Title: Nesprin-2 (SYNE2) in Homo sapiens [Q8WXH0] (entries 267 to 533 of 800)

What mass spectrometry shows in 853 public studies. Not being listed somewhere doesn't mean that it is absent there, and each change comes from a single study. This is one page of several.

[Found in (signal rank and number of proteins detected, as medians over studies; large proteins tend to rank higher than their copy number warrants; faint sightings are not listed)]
* NIH:OVCAR-3 cells: #1600 of 4900 (1 study)
* neural stem cells: #2100 of 8400 (2 studies, 1300 to 2800)
* skin: #1400 of 3600 (8 studies, middle half 960 to 1700)
* amnion: #1000 of 2100 (1 study)
* colorectal cancer organoids: #1800 of 6200 (3 studies, 160 to 2900)
* LM3 cells: #1600 of 5300 (1 study)
* HepG2 cells: #2000 of 7700 (11 studies, middle half 1400 to 3700)
* transplanted colon organoids: #1600 of 4700 (1 study)
* cardiac endothelial cells: #2100 of 8400 (1 study)
* esophageal epithelium: #1200 of 2500 (1 study)
* HEK293 Flp-In cells: #2100 of 8400 (1 study)
* A-498 cells: #2000 of 7400 (1 study)
* RKO cells: #1800 of 5900 (7 studies, 760 to 2700)
* frontal lobe: #1300 of 3000 (1 study)
* CD8+ CAR-T cells: #1900 of 6400 (1 study)
* lung: #1400 of 3400 (7 studies, 590 to 2400)
* SD-1 cells: #1800 of 5700 (1 study)
* LS1034 cells: #2100 of 7900 (1 study)
* placenta: #960 of 1600 (1 study)
* RH36 cells: #1600 of 4300 (1 study)
* 293T cells: #2100 of 7600 (1 study)
* OECM-1 cells: #2000 of 6700 (1 study)
* A549 cells (Homo sapiens with Influenza B virus): #1800 of 5300 (1 study)
* EGI-1 cells: #1900 of 5800 (1 study)
* myocardium: #1300 of 2800 (1 study)
* HepaRG cells: #1000 of 1800 (1 study)
* UPMM3 cells: #1400 of 3200 (1 study)
* blood outgrowth endothelial cells: #2300 of 8300 (1 study)
* 293T cells (Homo sapiens with Severe acute respiratory syndrome coronavirus 2): #2200 of 7600 (1 study)
* NUGC-4 cells: #1200 of 2300 (1 study)
* Hs 578T cells: #1900 of 5600 (2 studies, 1000 to 2700)
* SCC13 cells: #1600 of 4400 (1 study)
* A549-ACE2 cells (Homo sapiens with Severe acute respiratory syndrome coronavirus 2): #1900 of 6000 (2 studies, 880 to 3000)
* pericytes (Homo sapiens with Severe acute respiratory syndrome coronavirus 2): #2000 of 6500 (1 study)
* pancreas: #2000 of 6200 (3 studies, 1400 to 2500)
* pericytes (Homo sapiens with Human immunodeficiency virus 1 with Severe acute respiratory syndrome coronavirus 2): #2000 of 6500 (1 study)
* iPSC-derived podocytes: #1500 of 3400 (1 study)
* liver metastasis: #2100 of 7000 (1 study)
* pancreatic duct-like organoids: #1800 of 5200 (2 studies, 1300 to 2300)
* HUVEC-CS cells: #1900 of 5900 (1 study)
* A549-ACE2 cells: #2000 of 6000 (2 studies, 740 to 3200)
* umbilical vein endothelial cells: #1900 of 5600 (2 studies, 1300 to 2500)
* A375 cells: #2000 of 6400 (6 studies, 1500 to 2500)
* Jurkat cells: #2100 of 6700 (12 studies, middle half 1400 to 3000)
* breast tumor: #1700 of 4700 (4 studies, 1500 to 2300)
* pancreatic ductal adenocarcinoma xenograft (Homo sapiens with Mus musculus): #1300 of 2800 (1 study)
* intervertebral disc (Homo sapiens with Mycobacterium tuberculosis): #950 of 1400 (1 study)
* HT-29 cells: #2300 of 8300 (4 studies, 360 to 4500)
* OE33 cells: #1700 of 4600 (2 studies, 770 to 2700)
* NCI-H660 cells: #2500 of 9500 (1 study)
* low-grade serous ovarian cancer cells: #1500 of 3400 (1 study)
* neuroblastoma cells: #1300 of 2700 (2 studies, 460 to 2200)
* kidney organoids: #1600 of 3800 (2 studies, 970 to 2200)
* DAOY cells: #2200 of 7000 (1 study)
* neural progenitor cells: #2200 of 7300 (3 studies, 1200 to 3100)
* naive pluripotent stem cells: #1700 of 4300 (1 study)
* pericytes: #2100 of 6500 (1 study)
* SaOS-2 cells: #2200 of 7000 (1 study)
* HLE-B3 cells: #1800 of 4600 (1 study)
* colon goblet cells: #2200 of 6800 (1 study)
* Flp-In T-REx 293 cells: #2400 of 8300 (1 study)
* teratoma: #1600 of 3400 (1 study)
* KGN cells: #1800 of 4100 (1 study)
* granulosa cells: #1700 of 4000 (4 studies, 1300 to 3200)
* CFPAC-1 cells: #1300 of 2300 (1 study)
* A549 cells: #2200 of 6500 (24 studies, middle half 1100 to 3600)
* midbrain organoids: #2200 of 6300 (1 study)
* HT-1080 cells: #2500 of 8200 (3 studies, 1500 to 3000)
* U-87 MG cells: #2500 of 7900 (2 studies, 1100 to 3900)
* glioblastoma cells: #2300 of 6800 (4 studies, 88 to 5600)
* CD8+ T cells: #1400 of 2600 (1 study)
* vertebra bone marrow: #2100 of 5400 (1 study)
* VCaP cells: #2200 of 6300 (2 studies, 1400 to 3100)
* patient-derived tumoroids: #2300 of 6600 (1 study)
* subcutaneous adipose tissue: #1300 of 2200 (1 study)
* right atrium: #2100 of 5200 (2 studies, 1700 to 2400)
* ReN-derived astrocytes: #1400 of 2300 (1 study)
* 92-1 cells: #1600 of 2900 (1 study)
* HCT116 cells: #2400 of 6700 (19 studies, middle half 1400 to 3100)
* EA.hy926 cells: #2600 of 7900 (2 studies, 740 to 4400)
* BxPC-3 cells: #1700 of 3400 (2 studies)
* U1 cells (Homo sapiens with Human immunodeficiency virus 1): #2300 of 6400 (1 study)
* liver: #2000 of 4700 (17 studies, middle half 1600 to 2600)
* Ramos cells: #2200 of 5500 (4 studies, 910 to 2600)
* bronchoalveolar lavage fluid: #2000 of 4600 (1 study)
* hepatocytes: #1800 of 3800 (6 studies, 970 to 2200)
* pelvis bone marrow: #2200 of 5500 (1 study)
* left ventricle: #2100 of 5000 (5 studies, 1500 to 2900)
* hTERT RPE-1 cells: #2600 of 7800 (2 studies, 770 to 4500)
* U251 cells: #2400 of 6600 (2 studies, 1900 to 2900)
* BT12 cells: #1400 of 2400 (1 study)
* brain: #2300 of 5700 (2 studies, 2000 to 2500)
* RS4;11 cells: #2300 of 5800 (1 study)
* 22Rv1 cells: #2200 of 5200 (5 studies, 910 to 3900)
* Huh7 cells (Homo sapiens with Severe acute respiratory syndrome coronavirus 2): #2600 of 7600 (1 study)
* HEK293 cells: #2500 of 7100 (30 studies, middle half 1000 to 3100)
* OV231 cells: #2600 of 7200 (1 study)
* T cells: #2100 of 4800 (4 studies, 1500 to 2600)
* thoracic aorta: #2500 of 6800 (1 study)
* skull: #2200 of 5100 (1 study)
* ileum: #1800 of 3500 (1 study)
* Panc 10.05 cells: #2300 of 5500 (1 study)
* left atrium: #2200 of 5300 (1 study)
* NUGC cells: #1500 of 2200 (1 study)
* colorectal tumor: #2200 of 5100 (4 studies, 1500 to 2500)
* pelvis: #2300 of 5400 (1 study)
* coronary artery endothelial cells: #2100 of 4800 (1 study)
* tonsil: #2200 of 5000 (1 study)
* HSB-2 cells: #1800 of 3300 (1 study)
* AsPC-1 cells: #2500 of 6700 (1 study)
* vertebra: #2400 of 5700 (1 study)
* MIA PaCa-2 cells: #2400 of 6100 (8 studies, middle half 1200 to 3200)
* breast: #2600 of 6600 (2 studies, 1600 to 3500)
* keratinocytes: #2100 of 4300 (1 study)
* melanoma: #2700 of 7400 (2 studies, 310 to 5100)
* HSMM-C3 cells: #2000 of 4100 (1 study)
* cancer-associated fibroblasts: #2600 of 6700 (2 studies, 2100 to 3100)
* iPSC-derived midbrain progenitor cells: #2600 of 6700 (1 study)
* iPSC-derived cortical neurons: #2400 of 5500 (2 studies, 1900 to 2900)
* oral squamous cell carcinoma: #2200 of 4600 (1 study)
* Panc-1 cells: #2500 of 6200 (6 studies, 280 to 3900)
* NCI-H2030 cells: #2400 of 5600 (2 studies, 1900 to 2900)
* DU145 cells: #2500 of 6000 (1 study)
* heart: #1900 of 3500 (2 studies, 910 to 2900)
* IGROV1 cells: #2300 of 5200 (1 study)
* monocyte-derived macrophages: #2600 of 6200 (2 studies, 2500 to 2600)
* skull bone marrow: #2100 of 4300 (1 study)
* A1847 cells: #2200 of 4400 (1 study)
* H1299 cells: #2800 of 7500 (2 studies, 900 to 4700)
* podocytes: #1800 of 2900 (1 study)
* brain microvascular endothelial cells: #2200 of 4500 (4 studies, 1100 to 3000)
* differentiated neural progenitor cells: #2500 of 5900 (1 study)
* A549 cells (Homo sapiens with Human adenovirus C serotype 5): #2500 of 5600 (1 study)
* iPSC-derived cardiomyocytes: #2600 of 6100 (6 studies, 1000 to 3600)
* SW1990 cells: #2800 of 7000 (1 study)
* IMR-32 cells: #1900 of 3200 (1 study)
* HEK293T cells: #2700 of 6300 (27 studies, middle half 1800 to 3200)
* Huh7 cells: #2900 of 7300 (8 studies, middle half 1200 to 3600)
* iPSC-derived neurons: #2800 of 6900 (5 studies, 2000 to 4000)
* mesenchymal stem cells: #2800 of 6900 (2 studies, 2700 to 2900)
* KURAMOCHI cells: #2400 of 5100 (1 study)
* bile duct: #2300 of 4600 (1 study)
* AC16 cells (Homo sapiens with Severe acute respiratory syndrome coronavirus 2): #2300 of 4400 (1 study)
* dermal lymphatic endothelial cells: #2300 of 4600 (1 study)
* adrenal medulla: #1700 of 2400 (1 study)
* brain organoids (Homo sapiens with Oropouche virus): #2500 of 5200 (1 study)
* H9 embryonic stem cells: #2300 of 4600 (1 study)
* SEM cells: #3100 of 8100 (1 study)
* trophectoderm-like cells: #3200 of 8600 (1 study)
* endometrium: #2200 of 4000 (1 study)
* LP-1 cells: #3200 of 8100 (1 study)
* A549 cells (Homo sapiens with Severe acute respiratory syndrome coronavirus 2): #2400 of 4500 (3 studies, 2100 to 2800)
* T-REx-293 cells: #3000 of 7100 (2 studies, 2500 to 3500)
* KM12SM cells: #2900 of 6700 (1 study)
* HBEC3-KT cells: #2400 of 4600 (1 study)
* HUVEC: #3300 of 8500 (3 studies, 1200 to 3700)
* prostate tumor orthograft (Homo sapiens with Mus musculus): #2000 of 3100 (1 study)
* colorectal adenoma: #2600 of 5200 (2 studies, 2300 to 2900)
* SK-N-BE(2) cells: #3000 of 6600 (2 studies, 770 to 5100)
* Caco-2 cells (Homo sapiens with Severe acute respiratory syndrome coronavirus 2): #2600 of 5200 (3 studies, 840 to 3000)
* T2 cells: #2500 of 4700 (1 study)
* cerebellum: #2300 of 3800 (1 study)
* olfactory mucosa: #2100 of 3300 (1 study)
* 143B cells: #2500 of 4500 (1 study)
* MFM223 and MDA-MB-231 cells: #3100 of 6900 (1 study)
* colon submucosa/wall: #2100 of 3000 (1 study)
* exocrine pancreas: #2900 of 5800 (2 studies, 2600 to 3100)
* iPSC-derived myoblasts: #2900 of 5700 (1 study)
* QBI-293 cells: #3200 of 7000 (1 study)
* HPAF-II cells: #2700 of 4900 (1 study)
* hESC-derived organoids: #3200 of 7200 (1 study)
* low-density neutrophils: #2200 of 3200 (1 study)
* KARPAS-45 cells: #2200 of 3400 (1 study)
* lung tumor: #2900 of 5700 (4 studies, 880 to 4900)
* induced hepatocytes: #2900 of 5900 (1 study)
* SK-MEL-2 cells: #3100 of 6600 (1 study)
* NBL-S cells: #2400 of 3900 (1 study)
* MRC-5 cells: #3000 of 5900 (1 study)
* prefrontal cortex: #3600 of 8500 (1 study)
* peripheral blood leukemia cells: #2900 of 5600 (2 studies, 2800 to 3100)
* patient-derived glioblastoma cells: #2500 of 4100 (1 study)
* chronic lymphocytic leukemia cells: #2500 of 4000 (2 studies, 2200 to 2900)
* C-28/I2 cells: #2500 of 3800 (1 study)
* N/TERT keratinocytes: #2700 of 4700 (1 study)
* adrenal gland: #3300 of 6900 (2 studies, 3300 to 3400)
* NT2-D1 cells: #2800 of 4800 (1 study)
* blastocyst: #3100 of 5800 (1 study)
* KM12 cells: #2700 of 4300 (1 study)
* ChiPS4 cells: #2500 of 3900 (1 study)
* mammary epithelial and breast cancer cell lines: #2700 of 4300 (1 study)
* JHOC-5 cells: #3400 of 6900 (2 studies, 2900 to 3900)
* HMy2.C1R cells: #3600 of 7700 (1 study)
* skin fibroblasts: #2700 of 4100 (1 study)
* iPSC-derived astrocytes: #3400 of 6800 (4 studies, 320 to 4800)
* LGG275 astrocytoma cells: #3100 of 5300 (1 study)
* SW480 cells: #3500 of 6700 (6 studies, 1500 to 4400)
* H441 cells: #3700 of 7600 (3 studies, 2000 to 4100)
* PC-3 cells: #3600 of 6900 (7 studies, 71 to 5300)
* HEK293T cells (Homo sapiens with Severe acute respiratory syndrome coronavirus 2): #3100 of 5200 (1 study)
* HEL92.1.7 cells: #3300 of 5800 (1 study)
* CD34+ hematopoietic stem/progenitor cells: #3600 of 7000 (1 study)
* OV81.2 cells: #3700 of 7200 (1 study)
* A549-ACE2 cells (Homo sapiens with Severe acute respiratory syndrome-related coronavirus): #3300 of 5700 (1 study)
* skin-derived mast cells: #2800 of 4100 (1 study)
* iPSC-derived dopaminergic neurons: #4100 of 8800 (1 study)
* MRC-5 cells (Homo sapiens with Simian adenovirus Y25 with Severe acute respiratory syndrome coronavirus 2): #3300 of 5900 (1 study)
* H4 cells: #3100 of 5100 (1 study)
* BLM cells: #3800 of 7700 (1 study)
* SW620 cells: #3800 of 7300 (2 studies, 3600 to 3900)
* diffuse intrinsic pontine glioma cells: #2800 of 4100 (1 study)
* skin organoid epidermis: #3800 of 7100 (1 study)
* CaOV3 cells: #3200 of 5000 (1 study)
* K562 cells: #4000 of 7700 (5 studies, 1300 to 5900)
* U-937 cells: #3600 of 6100 (2 studies, 3300 to 3900)
* SW1463 cells: #4300 of 8600 (1 study)
* pancreatic cancer cells: #3900 of 7000 (2 studies, 3700 to 4100)
* PL-21 cells: #3600 of 5700 (1 study)
* OPM-2 cells: #4300 of 8100 (1 study)
* RD cells: #4200 of 7700 (2 studies, 2200 to 6200)
* BE(2)-C cells: #4100 of 7400 (1 study)
* lung adenocarcinoma cells: #4100 of 7100 (2 studies, 3100 to 5100)
* iPSC-derived macrophages: #4700 of 9100 (1 study)
* 2-cell embryo: #3800 of 6100 (1 study)
* SIG-M5 cells: #3800 of 5800 (1 study)
* aortic smooth muscle cells: #3600 of 5300 (1 study)
* NB4 cells: #3800 of 6000 (1 study)
* A431 cells: #4400 of 8000 (2 studies, 3700 to 5200)
* OCI-AML2 cells: #3900 of 6100 (1 study)
* KM12C cells: #4200 of 6800 (1 study)
* jejunal enteroids: #4200 of 6700 (1 study)
* Huh7 cells (Homo sapiens with MERS coronavirus): #4200 of 6900 (1 study)
* HFF-1 cells: #4400 of 7200 (2 studies, 3500 to 5200)
* germinal vesicle oocytes: #4000 of 6000 (1 study)
* LPS141 cells: #4200 of 6600 (1 study)
* Flp-In 293 cells: #4500 of 7700 (1 study)
* cerebral cortex: #3800 of 5500 (1 study)
* valve interstitial cells: #4500 of 7600 (1 study)
* JeKo-1 cells: #3900 of 5500 (1 study)
* MOLM-13 cells: #4600 of 7600 (2 studies, 4000 to 5100)
* MelJuSo cells: #4300 of 6700 (1 study)
* hippocampal graft (Homo sapiens with Mus musculus): #4600 of 7600 (1 study)
* DLD-1 cells: #5200 of 8900 (3 studies, 2600 to 5600)
* intestinal organoid monolayers (Homo sapiens with microbial community): #4400 of 6300 (1 study)
* SK-MEL-147 cells: #5000 of 8000 (1 study)
* lymphoma cell lines: #5400 of 9100 (1 study)
* NCI-H1975 cells: #5100 of 7900 (1 study)

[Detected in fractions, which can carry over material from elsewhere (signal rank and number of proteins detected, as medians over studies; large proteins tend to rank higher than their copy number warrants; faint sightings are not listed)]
* RPE1 cells, chromatin: #16 of 4600 (1 study)
* fetal cortex cerebroids, insoluble extracellular matrix fraction: #32 of 2500 (1 study)
* fibroblasts, nucleus (Homo sapiens with Murine respirovirus): #160 of 6600 (1 study)
* bone marrow, extracellular vesicles: #63 of 950 (1 study)
* fibroblasts, nucleus: #180 of 6600 (1 study)
* PC-3 cells, extracellular vesicles: #60 of 670 (1 study)
* 16HBE14o- cells, microvesicles (Homo sapiens with Mycobacteroides abscessus): #160 of 4500 (1 study)
* NCI-H358 tumoroids, extracellular matrix extract: #140 of 2500 (1 study)
* HEK293 cells, chromatin: #230 of 4500 (1 study)
* fetal cortex cerebroids, soluble ECM fraction: #180 of 2800 (1 study)
* 16HBE14o- cells, microvesicles: #220 of 3800 (1 study)
* HEK293T cells, SEC61b-positive ER membrane vesicles: #200 of 1700 (1 study)
* OVCAR-8 cells, cell surface: #180 of 1300 (1 study)
* RPE1 cells, DNA-protein cross-links: #270 of 2200 (1 study)
* fetal cortex cerebroids, cellular CHAPS-soluble fraction: #330 of 2700 (1 study)
* AC16 cells, extracellular vesicles: #280 of 2000 (1 study)
* DiFi cells, extracellular nanoparticles: #230 of 1300 (1 study)
* HBEC34-KT cells, culture medium: #480 of 5000 (1 study)
* fibroblasts, organelles: #580 of 6700 (1 study)
* BxPC-3 cells, culture medium: #360 of 2600 (1 study)
* kidney tubulointerstitium, extracellular matrix-enriched fraction: #280 of 1500 (1 study)